# Phosphatidylcholine and sphingomyelin species in cultured human adipose stem cells

Adipose stem cells from subcutaneous abdominal fat of a healthy adult donor were grown undifferentiated with FGF-2. They serve as the unedited controls in a study of the alcohol dehydrogenase ADH1B in fat-cell development. Phosphatidylcholines, including ether-linked forms, and sphingomyelins were measured by targeted HILIC LC-MS/MS.

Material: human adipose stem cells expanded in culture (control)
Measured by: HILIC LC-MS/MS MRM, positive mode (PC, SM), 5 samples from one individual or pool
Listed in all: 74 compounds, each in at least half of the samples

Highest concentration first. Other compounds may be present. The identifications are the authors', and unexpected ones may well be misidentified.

| rank | molecule |
| --- | --- |
| 1 | PC 32:1 |
| 2 | PC 32:0 |
| 3 | PC 34:1 |
| 4 | SM 34:1 |
| 5 | PC 36:2 |
| 6 | PC O-32:0 |
| 7 | PC 34:0 |
| 8 | PC 34:2 |
| 9 | PC 36:1 |
| 10 | SM 42:2 |
| 11 | PC 30:0 |
| 12 | PC 38:5 |
| 13 | PC 38:4 |
| 14 | PC 36:4 |
| 15 | SM 34:0 |
| 16 | PC 36:3 |
| 17 | SM 42:1 |
| 18 | SM 40:1 |
| 19 | PC 30:1 |
| 20 | PC 40:6 |
| 21 | PC O-36:2 |
| 22 | PC 40:5 |
| 23 | PC O-32:1 or PC P-32:0 |
| 24 | SM 36:1 |
| 25 | PC 38:3 |
| 26 | SM 35:1 |
| 27 | SM 42:3 |
| 28 | PC 38:6 |
| 29 | PC O-38:5 or PC P-38:4 |
| 30 | PC O-34:2 or PC P-34:1 |
| 31 | PC O-36:0 |
| 32 | PC P-38:6 |
| 33 | PC 36:5 |
| 34 | SM 41:2 |
| 35 | PC 40:7 |
| 36 | SM 41:1 |
| 37 | PC 34:3 |
| 38 | SM 40:2 |
| 39 | PC O-38:6 or PC P-38:5 |
| 40 | PC 38:2 |
| 41 | PC 40:4 |
| 42 | SM 34:2 |
| 43 | PC O-36:4 or PC P-36:3 |
| 44 | SM 38:1 |
| 45 | PC O-40:5 or PC P-40:4 |
| 46 | SM 32:1 |
| 47 | SM 43:2 |
| 48 | PC O-36:5 or PC P-36:4 |
| 49 | PC O-40:6 or PC P-40:5 |
| 50 | PC P-40:6 |
| 51 | PC O-36:3 or PC P-36:2 |
| 52 | SM 35:0 |
| 53 | SM 43:1;O2 |
| 54 | PC 36:0 |
| 55 | SM 36:0 |
| 56 | SM 40:0 |
| 57 | SM 44:2;O2 |
| 58 | SM 36:2 |
| 59 | SM 42:4 |
| 60 | PC 30:2 |
| 61 | SM 38:0 |
| 62 | SM 44:3;O2 |
| 63 | SM 39:1 |
| 64 | PC 36:6 |
| 65 | SM 42:0 |
| 66 | SM 32:0 |
| 67 | SM 44:1;O2 |
| 68 | SM 38:2 |
| 69 | SM 37:1;O2 |
| 70 | PC 40:8 |
| 71 | SM 33:0 |
| 72 | PC O-34:3 or PC P-34:2 |
| 73 | SM 32:2 |
| 74 | SM 31:0 |

Short saturated and monounsaturated species, PC 32:1 and PC 32:0, lead the list ahead of PC 34:1. SM 34:1 is the main sphingomyelin, followed by very-long-chain SM 42:2. Several ether-linked PC species are detected at lower levels, and some cannot be resolved between alkyl and plasmalogen forms.